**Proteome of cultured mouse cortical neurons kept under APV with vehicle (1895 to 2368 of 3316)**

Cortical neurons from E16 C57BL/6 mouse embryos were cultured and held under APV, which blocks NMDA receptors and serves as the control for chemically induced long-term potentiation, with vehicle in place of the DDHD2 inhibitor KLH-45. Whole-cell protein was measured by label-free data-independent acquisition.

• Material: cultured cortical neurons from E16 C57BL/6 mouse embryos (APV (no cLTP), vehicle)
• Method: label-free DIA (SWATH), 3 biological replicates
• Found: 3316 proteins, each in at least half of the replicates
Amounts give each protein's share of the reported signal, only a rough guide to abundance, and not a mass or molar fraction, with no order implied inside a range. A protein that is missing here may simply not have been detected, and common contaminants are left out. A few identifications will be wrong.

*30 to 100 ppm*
• Abcb7 – Iron-sulfur clusters transporter ABCB7, mitochondrial
• Abhd6 – Monoacylglycerol lipase ABHD6
• Ablim1 – Actin-binding LIM protein 1
• Abracl – Costars family protein ABRACL
• Acss1 – Acetyl-coenzyme A synthetase 2-like, mitochondrial
• Adck1 – AarF domain-containing protein kinase 1
• Adgrl3 – Adhesion G protein-coupled receptor L3
• Adhfe1 – Hydroxyacid-oxoacid transhydrogenase, mitochondrial
• Adissp – Adipose-secreted signaling protein
• Adsl – Adenylosuccinate lyase
• Afap1 – Actin filament-associated protein 1
• Agfg1 – Arf-GAP domain and FG repeat-containing protein 1
• Agpat4 – 1-acyl-sn-glycerol-3-phosphate acyltransferase delta
• Agrn – Agrin
• Aifm1 – Apoptosis-inducing factor 1, mitochondrial
• Ak2 – Adenylate kinase 2, mitochondrial
• Akt1/Akt3 – RAC-alpha serine/threonine-protein kinase
• Aldh1l2 – Mitochondrial 10-formyltetrahydrofolate dehydrogenase
• Aldh9a1 – 4-trimethylaminobutyraldehyde dehydrogenase
• Ankfy1 – Rabankyrin-5
• Anxa3 – Annexin A3
• Ap1s1 – AP-1 complex subunit sigma-1A
• Ap1s2 – AP-1 complex subunit sigma-2
• Ap3m1 – AP-3 complex subunit mu-1
• Ap3s2 – AP-3 complex subunit sigma-2
• Apeh – Acylamino-acid-releasing enzyme
• Api5 – Apoptosis inhibitor 5
• Arfgef1 – Brefeldin A-inhibited guanine nucleotide-exchange protein 1
• Arhgap23 – Rho GTPase-activating protein 23
• Arhgap5 – Rho GTPase-activating protein 5
• Arhgef11 – Rho guanine nucleotide exchange factor 11
• Arl1 – ADP-ribosylation factor-like protein 1
• Armc6 – Armadillo repeat-containing protein 6
• Arpp19/Ensa – cAMP-regulated phosphoprotein 19
• Arrb1 – Beta-arrestin-1
• Ass1 – Argininosuccinate synthase
• Atp9a – Probable phospholipid-transporting ATPase IIA
• B3gat3 – Galactosylgalactosylxylosylprotein 3-beta-glucuronosyltransferase 3
• B4gat1 – Beta-1,4-glucuronyltransferase 1
• Bag2 – BAG family molecular chaperone regulator 2
• Bcl2l13 – Bcl-2-like protein 13
• Bola1 – BolA-like protein 1
• Brinp2 – BMP/retinoic acid-inducible neural-specific protein 2
• Brk1 – Protein BRICK1
• Cacnb4 – Voltage-dependent L-type calcium channel subunit beta-4
• Camk1 – Calcium/calmodulin-dependent protein kinase type 1
• Camk1d – Calcium/calmodulin-dependent protein kinase type 1D
• Capn5 – Calpain-5
• Caskin1 – Caskin-1
• Cbx3 – Chromobox protein homolog 3
• Ccar1 – Cell division cycle and apoptosis regulator protein 1
• Cdc42bpa/Cdc42bpb – Serine/threonine-protein kinase MRCK alpha
• Cdc5l – Cell division cycle 5-like protein
• Cdk11b – Cyclin-dependent kinase 11B
• Cers1 – Ceramide synthase 1
• Cfap36 – Cilia- and flagella-associated protein 36
• Chd4 – Chromodomain-helicase-DNA-binding protein 4
• Chkb – Choline/ethanolamine kinase
• Chmp1b2 – Charged multivesicular body protein 1B2
• Chmp4b – Charged multivesicular body protein 4b
• Chmp5 – Charged multivesicular body protein 5
• Chordc1 – Cysteine and histidine-rich domain-containing protein 1
• Ciapin1 – Anamorsin
• Cisd2 – CDGSH iron-sulfur domain-containing protein 2
• Clic4 – Chloride intracellular channel protein 4
• Clip1 – CAP-Gly domain-containing linker protein 1
• Clip3 – CAP-Gly domain-containing linker protein 3
• Clpp – ATP-dependent Clp protease proteolytic subunit, mitochondrial
• Clvs1 – Clavesin-1
• Cnn2/Cnn3 – Calponin-2
• Cntnap1 – Contactin-associated protein 1
• Coa3 – Cytochrome c oxidase assembly factor 3 homolog, mitochondrial
• Cog6 – Conserved oligomeric Golgi complex subunit 6
• Commd3 – COMM domain-containing protein 3
• Commd9 – COMM domain-containing protein 9
• Comt – Catechol O-methyltransferase
• Cope – Coatomer subunit epsilon
• Cops7a – COP9 signalosome complex subunit 7a
• Copz1 – Coatomer subunit zeta-1
• Coq9 – Ubiquinone biosynthesis protein COQ9, mitochondrial
• Cpd – Carboxypeptidase D
• Cpeb3 – Cytoplasmic polyadenylation element-binding protein 3
• Cpne2 – Copine-2
• Cpne8 – Copine-8
• Cpsf6 – Cleavage and polyadenylation specificity factor subunit 6
• Creld1 – Protein disulfide isomerase Creld1
• Csk – Tyrosine-protein kinase CSK
• Csnk1a1 – Casein kinase I isoform alpha
• Csnk1g1 – Casein kinase I isoform gamma-1
• Csrp1 – Cysteine and glycine-rich protein 1
• Cst3 – Cystatin-C
• Cstb – Cystatin-B
• Cul1 – Cullin-1
• Cyfip1 – Cytoplasmic FMR1-interacting protein 1
• Daam1 – Disheveled-associated activator of morphogenesis 1
• Dab2ip – Disabled homolog 2-interacting protein
• Dad1 – Dolichyl-diphosphooligosaccharide--protein glycosyltransferase subunit DAD1
• Dcakd – Dephospho-CoA kinase domain-containing protein
• Dcps – m7GpppX diphosphatase
• Ddx21 – Nucleolar RNA helicase 2
• Ddx55 – ATP-dependent RNA helicase DDX55
• Dek – Protein DEK
• Dennd10 – DENN domain-containing protein 10
• Dgke – Diacylglycerol kinase epsilon
• Dgkg – Diacylglycerol kinase gamma
• Dhx30 – ATP-dependent RNA helicase DHX30
• Dip2b – Disco-interacting protein 2 homolog B
• Dlg3 – Disks large homolog 3
• Dlgap4 – Disks large-associated protein 4
• Dnajc5 – DnaJ homolog subfamily C member 5
• Dnal1 – Dynein axonemal light chain 1
• Dnm2 – Dynamin-2
• Dnmt3a – DNA (cytosine-5)-methyltransferase 3A
• Dpp10 – Inactive dipeptidyl peptidase 10
• Dpy30 – Protein dpy-30 homolog
• Drg1 – Developmentally-regulated GTP-binding protein 1
• Dusp3 – Dual specificity protein phosphatase 3
• Dync1i2 – Cytoplasmic dynein 1 intermediate chain 2
• Dynlt1 – Dynein light chain Tctex-type 1
• Dyrk3 – Dual specificity tyrosine-phosphorylation-regulated kinase 3
• Ech1 – Delta(3,5)-Delta(2,4)-dienoyl-CoA isomerase, mitochondrial
• Eea1 – Early endosome antigen 1
• Eef1e1 – Eukaryotic translation elongation factor 1 epsilon-1
• Efnb1 – Ephrin-B1
• Eif2b2 – Translation initiation factor eIF2B subunit beta
• Eif3j1/Eif3j2 – Eukaryotic translation initiation factor 3 subunit J-A
• Eif3m – Eukaryotic translation initiation factor 3 subunit M
• Eif5b – Eukaryotic translation initiation factor 5B
• Elmo1 – Engulfment and cell motility protein 1
• Elmo2 – Engulfment and cell motility protein 2
• Elp1 – Elongator complex protein 1
• Emc1 – ER membrane protein complex subunit 1
• Emc3 – ER membrane protein complex subunit 3
• Emc8 – ER membrane protein complex subunit 8
• Eml2 – Echinoderm microtubule-associated protein-like 2
• Ephb2/Epha4 – Ephrin type-B receptor 2
• Epn2 – Epsin-2
• Epn3 – Epsin-3
• Erc2 – ERC protein 2
• Eri3 – ERI1 exoribonuclease 3
• Exoc2 – Exocyst complex component 2
• Exog – Nuclease EXOG, mitochondrial
• Fads1 – Acyl-CoA (8-3)-desaturase
• Faf2 – FAS-associated factor 2
• Fam98b – Protein FAM98B
• Fbll1 – RNA 2'-O-methyltransferase FBLL1
• Fbxl16 – F-box/LRR-repeat protein 16
• Fbxo3 – F-box only protein 3
• Fermt2 – Fermitin family homolog 2
• Fgf12 – Fibroblast growth factor 12
• Fubp3 – Far upstream element (FUSE) binding protein 3
• Fxr1 – RNA-binding protein FXR1
• Fxr2 – RNA-binding protein FXR2
• Gabarapl2 – Gamma-aminobutyric acid receptor-associated protein-like 2
• Gabbr1 – Gamma-aminobutyric acid type B receptor subunit 1
• Gabbr2 – Gamma-aminobutyric acid type B receptor subunit 2
• Galk1 – Galactokinase
• Gatm – Glycine amidinotransferase, mitochondrial
• Gde1 – Glycerophosphodiester phosphodiesterase 1
• Get4 – Golgi to ER traffic protein 4 homolog
• Gfm1 – Elongation factor G, mitochondrial
• Gfpt1 – Glutamine--fructose-6-phosphate aminotransferase [isomerizing] 1
• Gga1 – ADP-ribosylation factor-binding protein GGA1
• Gga2/Gga3/Gga1 – ADP-ribosylation factor-binding protein GGA2
• Gga3 – ADP-ribosylation factor-binding protein GGA3
• Ggps1 – Geranylgeranyl pyrophosphate synthase
• Gid8 – Glucose-induced degradation protein 8 homolog
• Gk – Glycerol kinase
• Gldc – Glycine dehydrogenase (decarboxylating), mitochondrial
• Gmppa – Mannose-1-phosphate guanylyltransferase regulatory subunit alpha
• Gnpda1 – Glucosamine-6-phosphate deaminase 1
• Golt1b – Vesicle transport protein GOT1B
• Gorasp2 – Golgi reassembly-stacking protein 2
• Gpr158 – Metabotropic glycine receptor
• Gpx4 – Phospholipid hydroperoxide glutathione peroxidase GPX4
• Gss – Glutathione synthetase
• Gucy1a1 – Guanylate cyclase soluble subunit alpha-1
• Gucy1a2 – Guanylate cyclase soluble subunit alpha-2
• Gyg1 – Glycogenin-1
• Hagh – Hydroxyacylglutathione hydrolase, mitochondrial
• Haghl – Hydroxyacylglutathione hydrolase-like protein
• Hax1 – HCLS1-associated protein X-1
• Hbs1l – HBS1-like protein
• Hcfc1 – Host cell factor 1
• Hdac6 – Protein deacetylase HDAC6
• Hectd3 – E3 ubiquitin-protein ligase HECTD3
• Hepacam – Hepatic and glial cell adhesion molecule
• Herc1 – HECT-type E3 ubiquitin transferase
• Hip1r – Huntingtin-interacting protein 1-related protein
• Hmga1 – High mobility group protein HMG-I/HMG-Y
• Hmgb3 – High mobility group protein B3
• Hmgcl – Hydroxymethylglutaryl-CoA lyase, mitochondrial
• Hmox1 – Heme oxygenase 1
• Hook3 – Protein Hook homolog 3
• Idi1 – Isopentenyl-diphosphate Delta-isomerase 1
• Ids – Iduronate 2-sulfatase
• Ift22 – Intraflagellar transport protein 22 homolog
• Igbp1 – Immunoglobulin-binding protein 1
• Igsf21 – Immunoglobulin superfamily member 21
• Ik – Protein Red
• Ilk – Scaffold protein ILK
• Impdh1 – Inosine-5'-monophosphate dehydrogenase 1
• Irf2bpl – Probable E3 ubiquitin-protein ligase IRF2BPL
• Isca2 – Iron-sulfur cluster assembly 2 homolog, mitochondrial
• Iscu – Iron-sulfur cluster assembly enzyme ISCU
• Itgav – Integrin alpha-V
• Kiaa0513 – Uncharacterized protein KIAA0513
• Kpna6 – Importin subunit alpha-7
• Kras – GTPase KRas
• Ksr1 – Kinase suppressor of Ras 1
• Ktn1 – Kinectin
• Larp1 – La-related protein 1
• Lars2 – Probable leucine--tRNA ligase, mitochondrial
• Lman2l – VIP36-like protein
• Lnpep – Leucyl-cystinyl aminopeptidase
• Lnpk – Endoplasmic reticulum junction formation protein lunapark
• Lrfn4 – Leucine-rich repeat and fibronectin type-III domain-containing protein 4
• Lrg1 – Leucine-rich HEV glycoprotein
• Lrrc57 – Leucine-rich repeat-containing protein 57
• Lrrc7 – Leucine-rich repeat-containing protein 7
• Lrrc8a – Volume-regulated anion channel subunit LRRC8A
• Lrrfip1 – Leucine-rich repeat flightless-interacting protein 1
• Lsm12 – Protein LSM12
• Lsm2 – U6 snRNA-associated Sm-like protein LSm2
• Lypla1 – Acyl-protein thioesterase 1
• Man2b1 – Lysosomal alpha-mannosidase
• Mark3/Mark2/Mark1 – MAP/microtubule affinity-regulating kinase 3
• Mblac2 – Acyl-coenzyme A thioesterase MBLAC2
• Mbnl2/Mbnl1 – Muscleblind-like protein 2
• Mccc2 – Methylcrotonoyl-CoA carboxylase beta chain, mitochondrial
• Mcm5 – DNA replication licensing factor MCM5
• Mcrip1 – Mapk-regulated corepressor-interacting protein 1
• Me2 – NAD-dependent malic enzyme, mitochondrial
• Mecr – Enoyl-[acyl-carrier-protein] reductase, mitochondrial
• Mia3 – Transport and Golgi organization protein 1 homolog
• Mlf2 – Myeloid leukemia factor 2
• Mon2 – Protein MON2 homolog
• Mrpl12 – Large ribosomal subunit protein bL12m
• Mrpl17 – Large ribosomal subunit protein bL17m
• Mrps17 – Small ribosomal subunit protein uS17m
• Mrps23 – Small ribosomal subunit protein mS23
• Mrps27 – Small ribosomal subunit protein mS27
• Msi2 – RNA-binding protein Musashi homolog 2
• Mtfr1l – Mitochondrial fission regulator 1-like
• Mtmr7 – Phosphatidylinositol-3-phosphate phosphatase MTMR7
• Mtnd4 – NADH-ubiquinone oxidoreductase chain 4
• Mtss2 – Protein MTSS 2
• Mtx1 – Metaxin-1
• Mvb12b – Multivesicular body subunit 12B
• Mybbp1a – Myb-binding protein 1A
• Myg1 – MYG1 exonuclease
• Myl1/Myl3 – Myosin light chain 1/3, skeletal muscle isoform
• Nae1 – NEDD8-activating enzyme E1 regulatory subunit
• Naga – Alpha-N-acetylgalactosaminidase
• Ncam2 – Neural cell adhesion molecule 2
• Nck2 – Cytoplasmic protein NCK2
• Ncln – BOS complex subunit NCLN
• Ncoa5 – Nuclear receptor coactivator 5
• Ncstn – Nicastrin
• Ndufa3 – NADH dehydrogenase [ubiquinone] 1 alpha subcomplex subunit 3
• Ndufb1 – NADH dehydrogenase [ubiquinone] 1 beta subcomplex subunit 1
• Ndufs4 – NADH dehydrogenase [ubiquinone] iron-sulfur protein 4, mitochondrial
• Nectin2 – Nectin-2
• Nenf – Neudesin
• Nf1 – Neurofibromin
• Niban2 – Protein Niban 2
• Nif3l1 – NIF3-like protein 1
• Nisch – Nischarin
• Nmral1 – NmrA-like family domain-containing protein 1
• Nol3 – Nucleolar protein 3
• Nomo1 – BOS complex subunit NOMO1
• Npc1 – NPC intracellular cholesterol transporter 1
• Nploc4 – Nuclear protein localization protein 4 homolog
• Nptxr – Neuronal pentraxin receptor
• Nrdc – Nardilysin
• Nrxn1 – Neurexin-1
• Nsg1 – Neuronal vesicle trafficking-associated protein 1
• Nsun2 – RNA cytosine C(5)-methyltransferase NSUN2
• Nt5c3b – 7-methylguanosine phosphate-specific 5'-nucleotidase
• Ntmt1 – N-terminal Xaa-Pro-Lys N-methyltransferase 1
• Nudcd3 – NudC domain-containing protein 3
• Nup155 – Nuclear pore complex protein Nup155
• Opa3 – Optic atrophy 3 protein homolog
• Oplah – 5-oxoprolinase
• Ostc – Oligosaccharyltransferase complex subunit OSTC
• Pabpn1 – Polyadenylate-binding protein 2
• Pacs2 – Phosphofurin acidic cluster sorting protein 2
• Pacsin2 – Protein kinase C and casein kinase substrate in neurons protein 2
• Paip1 – Polyadenylate-binding protein-interacting protein 1
• Pcdhga4 – Protocadherin gamma-A4
• Pcna – Proliferating cell nuclear antigen
• Pcyt2 – Ethanolamine-phosphate cytidylyltransferase
• Pde6d – Retinal rod rhodopsin-sensitive cGMP 3',5'-cyclic phosphodiesterase subunit delta
• Pdp1 – [Pyruvate dehydrogenase [acetyl-transferring]]-phosphatase 1, mitochondrial
• Pdpr – Pyruvate dehydrogenase phosphatase regulatory subunit, mitochondrial
• Pef1 – Peflin
• Pepd – Xaa-Pro dipeptidase
• Pex5l – PEX5-related protein
• Pfas – Phosphoribosylformylglycinamidine synthase
• Pgap1 – GPI inositol-deacylase
• Phactr1 – Phosphatase and actin regulator 1
• Phyhip – Phytanoyl-CoA hydroxylase-interacting protein
• Pi4ka – Phosphatidylinositol 4-kinase alpha
• Pik3r4 – Phosphoinositide 3-kinase regulatory subunit 4
• Pip4p1 – Type 1 phosphatidylinositol 4,5-bisphosphate 4-phosphatase
• Pip4p2 – Type 2 phosphatidylinositol 4,5-bisphosphate 4-phosphatase
• Pitrm1 – Presequence protease, mitochondrial
• Plaa – Phospholipase A-2-activating protein
• Plppr4 – Phospholipid phosphatase-related protein type 4
• Plxnb2 – Plexin-B2
• Pmm1 – Phosphomannomutase 1
• Pmpca – Mitochondrial-processing peptidase subunit alpha
• Pnpla8 – Calcium-independent phospholipase A2-gamma
• Podxl2 – Podocalyxin-like protein 2
• Ppat – Amidophosphoribosyltransferase
• Ppig – Peptidyl-prolyl cis-trans isomerase G
• Ppm1b/Ppm1a – Protein phosphatase 1B
• Ppp1r12a – Protein phosphatase 1 regulatory subunit 12A
• Ppp1r21 – Protein phosphatase 1 regulatory subunit 21
• Ppp1r9a – Neurabin-1
• Ppp2cb – Serine/threonine-protein phosphatase 2A catalytic subunit beta isoform
• Ppp2r5a – Serine/threonine-protein phosphatase 2A 56 kDa regulatory subunit alpha isoform
• Ppp6r2 – Serine/threonine-protein phosphatase 6 regulatory subunit 2
• Prcp – Lysosomal Pro-X carboxypeptidase
• Prnp – Major prion protein
• Prpf19 – Pre-mRNA-processing factor 19
• Prpf6 – Pre-mRNA-processing factor 6
• Prpf8 – Pre-mRNA-processing-splicing factor 8
• Prpsap1 – Phosphoribosyl pyrophosphate synthase-associated protein 1
• Prrc1 – Protein PRRC1
• Psd – PH and SEC7 domain-containing protein 1
• Psmb5 – Proteasome subunit beta type-5
• Psme2 – Proteasome activator complex subunit 2
• Psmf1 – Proteasome inhibitor PI31 subunit
• Psmg2 – Proteasome assembly chaperone 2
• Pten – Phosphatidylinositol 3,4,5-trisphosphate 3-phosphatase and dual-specificity protein phosphatase PTEN
• Ptn – Pleiotrophin
• Ptpn11 – Tyrosine-protein phosphatase non-receptor type 11
• Ptpn23 – Tyrosine-protein phosphatase non-receptor type 23
• Ptpn5 – Tyrosine-protein phosphatase non-receptor type 5
• Ptprg – Receptor-type tyrosine-protein phosphatase gamma
• Ptprz1 – Receptor-type tyrosine-protein phosphatase zeta
• Puf60 – Poly(U)-binding-splicing factor PUF60
• Rab12 – Ras-related protein Rab-12
• Rab15 – Ras-related protein Rab-15
• Rab21 – Ras-related protein Rab-21
• Rab33b – Ras-related protein Rab-33B
• Rab3gap1 – Rab3 GTPase-activating protein catalytic subunit
• Rab3gap2 – Rab3 GTPase-activating protein non-catalytic subunit
• Rab4a – Ras-related protein Rab-4A
• Rab8b – Ras-related protein Rab-8B
• Rab9b – Ras-related protein Rab-9B
• Rabep1 – Rab GTPase-binding effector protein 1
• Rabgap1 – Rab GTPase-activating protein 1
• Rabif – Guanine nucleotide exchange factor MSS4
• Rabl6 – Rab-like protein 6
• Ranbp9 – Ran-binding protein 9
• Rapgef4 – Rap guanine nucleotide exchange factor 4
• Rasal2 – RAS protein activator like 2
• Rbm3 – RNA-binding protein 3
• Rbp1 – Retinol-binding protein 1
• Rdx – Radixin
• Retreg2 – Reticulophagy regulator 2
• Rgs6 – Regulator of G-protein signaling 6
• Rhof – Rho-related GTP-binding protein RhoF
• Rhot2 – Mitochondrial Rho GTPase 2
• Ric8a – Chaperone Ric-8A
• Rimoc1 – RAB7A-interacting MON1-CCZ1 complex subunit 1
• Rnf214 – RING finger protein 214
• Rpl28 – Large ribosomal subunit protein eL28
• Rpl30 – Large ribosomal subunit protein eL30
• Rpl39 – Large ribosomal subunit protein eL39
• Rps29 – Small ribosomal subunit protein uS14
• Rtn4rl2 – Reticulon-4 receptor-like 2
• Rundc3a – RUN domain-containing protein 3A
• Sae1 – SUMO-activating enzyme subunit 1
• Sap18 – Histone deacetylase complex subunit SAP18
• Sar1b – Small COPII coat GTPase SAR1B
• Scfd1 – Sec1 family domain-containing protein 1
• Scg3 – Secretogranin-3
• Scn2b – Sodium channel regulatory subunit beta-2
• Scyl2 – SCY1-like protein 2
• Sdhc – Succinate dehydrogenase cytochrome b560 subunit, mitochondrial
• Selenof – Selenoprotein F
• Sf3a1 – Splicing factor 3A subunit 1
• Sf3b3 – Splicing factor 3B subunit 3
• Sh3pxd2b/Sh3pxd2a – SH3 and PX domain-containing protein 2B
• Sik3 – Serine/threonine-protein kinase SIK3
• Sipa1l1 – Signal-induced proliferation-associated 1-like protein 1
• Slc12a2 – Solute carrier family 12 member 2
• Slc17a7 – Vesicular glutamate transporter 1
• Slc25a23 – Mitochondrial adenyl nucleotide antiporter SLC25A23
• Slc32a1 – Vesicular inhibitory amino acid transporter
• Slc39a10 – Zinc transporter ZIP10
• Slc44a1 – Choline transporter-like protein 1
• Slc6a1 – Sodium- and chloride-dependent GABA transporter 1
• Slc9a1 – Sodium/hydrogen exchanger 1
• Slc9a6 – Sodium/hydrogen exchanger 6
• Slit3 – Slit homolog 3 protein
• Smarca4 – SWI/SNF-related matrix-associated actin-dependent regulator of chromatin subfamily A member 4
• Smarcc2 – SWI/SNF complex subunit SMARCC2
• Snapin – SNARE-associated protein Snapin
• Snrpd1 – Small nuclear ribonucleoprotein Sm D1
• Snrpg – Small nuclear ribonucleoprotein G
• Snx1 – Sorting nexin-1
• Snx27 – Sorting nexin-27
• Snx30 – Sorting nexin-30
• Spire1 – Protein spire homolog 1
• Srp72 – Signal recognition particle subunit SRP72
• Srpra – Signal recognition particle receptor subunit alpha
• Stk4 – Serine/threonine-protein kinase 4
• Strbp – Spermatid perinuclear RNA-binding protein
• Strn – Striatin
• Strn4 – Striatin-4
• Stt3b – Dolichyl-diphosphooligosaccharide--protein glycosyltransferase subunit STT3B
• Stx6 – Syntaxin-6
• Stx7 – Syntaxin-7
• Stx8 – Syntaxin-8
• Sub1 – Activated RNA polymerase II transcriptional coactivator p15
• Sugp2 – SURP and G-patch domain-containing protein 2
• Sumo2/Sumo3 – Small ubiquitin-related modifier 2
• Sympk – Symplekin
• Synpo – Synaptopodin
• Synpr – Synaptoporin
• Taok1 – Serine/threonine-protein kinase TAO1
• Tbc1d24 – TBC1 domain family member 24
• Tenm1 – Teneurin-1
• Thyn1 – Thymocyte nuclear protein 1
• Tia1/Tial1 – Cytotoxic granule associated RNA binding protein TIA1
• Timm10 – Mitochondrial import inner membrane translocase subunit Tim10
• Timm23 – Mitochondrial import inner membrane translocase subunit Tim23
• Tln1 – Talin-1
• Tm9sf4 – Transmembrane 9 superfamily member 4
• Tmem63b – Mechanosensitive cation channel TMEM63B
• Tmpo – Lamina-associated polypeptide 2, isoforms alpha/zeta
• Tmsb15b2 – Thymosin beta
• Tmx1 – Thioredoxin-related transmembrane protein 1
• Tnik – Traf2 and NCK-interacting protein kinase
• Tom1 – Target of Myb1 membrane trafficking protein
• Top2a/Top2b – DNA topoisomerase 2-alpha
• Tra2b – Transformer-2 protein homolog beta
• Trappc5 – Trafficking protein particle complex subunit 5
• Trim32 – E3 ubiquitin-protein ligase TRIM32
• Ttc7b – Tetratricopeptide repeat protein 7B
• Ttyh3 – Protein tweety homolog 3
• Tubg1/Tubg2 – Tubulin gamma-1 chain
• Txndc5 – Thioredoxin domain-containing protein 5
• U2af1 – Splicing factor U2AF 35 kDa subunit
• Uba2 – SUMO-activating enzyme subunit 2
• Uba5 – Ubiquitin-like modifier-activating enzyme 5
• Ube3c – Ubiquitin-protein ligase E3C
• Ubl4a – Ubiquitin-like protein 4A
• Ubxn1 – UBX domain-containing protein 1
• Ubxn6 – UBX domain-containing protein 6
• Ufc1 – Ubiquitin-fold modifier-conjugating enzyme 1
• Unc119b – Protein unc-119 homolog B
• Urod – Uroporphyrinogen decarboxylase
• Vac14 – Protein VAC14 homolog
• Vamp7 – Vesicle-associated membrane protein 7
• Vcl – Vinculin
• Vkorc1l1 – Vitamin K epoxide reductase complex subunit 1-like protein 1
• Vps26c – Vacuolar protein sorting-associated protein 26C
• Vps45 – Vacuolar protein sorting-associated protein 45
• Wasf3 – Actin-binding protein WASF3
• Wdfy3 – WD repeat and FYVE domain-containing protein 3
• Wdr13 – WD repeat-containing protein 13
• Wdr54 – WD repeat-containing protein 54
• Wdr77 – Methylosome protein WDR77
• Wdr82 – WD repeat-containing protein 82
• Wipi2 – WD repeat domain phosphoinositide-interacting protein 2
• Xpot – Exportin-T
• Zmpste24 – CAAX prenyl protease 1 homolog
• Znrd2 – Protein ZNRD2
• Zranb2 – Zinc finger Ran-binding domain-containing protein 2